**SMARCC2 SWI/SNF related, matrix associated, actin dependent regulator of chromatin subfamily c member 2, Sus scrofa [A0A286ZQW3]**

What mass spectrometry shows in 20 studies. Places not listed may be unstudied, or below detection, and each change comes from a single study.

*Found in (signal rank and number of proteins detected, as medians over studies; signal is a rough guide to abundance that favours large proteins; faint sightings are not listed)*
- endometrium	rank 240 of 5100 (1 study)
- anterior pituitary cells	rank 740 of 6400 (1 study)
- granulosa cells	rank 540 of 3100 (1 study)
- airway leukocytes	rank 480 of 2400 (1 study)
- peripheral blood mononuclear cells	rank 610 of 2800 (1 study)
- lung	rank 1000 of 4200 (2 studies, 850 to 1200)
- ileum	rank 1000 of 3300 (1 study)
- proximal colon	rank 1100 of 3500 (1 study)
- right atrium	rank 1400 of 5200 (1 study)
- right ventricle	rank 1400 of 5000 (1 study)
- pancreas	rank 1600 of 6500 (2 studies)
- left atrium	rank 1400 of 5200 (1 study)
- cecum	rank 1200 of 3500 (1 study)
- left ventricle	rank 1500 of 5000 (1 study)
- lung lower lobe	rank 1200 of 3200 (1 study)
- lung upper lobe	rank 1200 of 2900 (1 study)
- lung	rank 1600 of 4600 (1 study)
- pancreatic ductal organoids	rank 2200 of 8300 (1 study)
- jejunum	rank 1400 of 3500 (1 study)
- glomerulus	rank 910 of 1400 (1 study)
- pituitary gland	rank 2200 of 6400 (1 study)
- IPEC-J2 cells	rank 1300 of 2000 (1 study)
- kidney	rank 1900 of 3300 (1 study)
- cerebral cortex	rank 2300 of 4600 (1 study)
- duodenum	rank 2100 of 3500 (1 study)
- liver	rank 2800 of 5600 (1 study)
- longissimus dorsi muscle	rank 2900 of 5100 (1 study)
- caudate nucleus	rank 3500 of 5100 (1 study)

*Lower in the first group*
- 6 months vs 0 months old, large-body Lijiang pigs — longissimus dorsi muscle of large-body Lijiang pigs — 1.9x (n=3)
- 6 months vs 0 months old, small-body Lijiang pigs — longissimus dorsi muscle of small-body Lijiang pigs — 1.7x (n=3)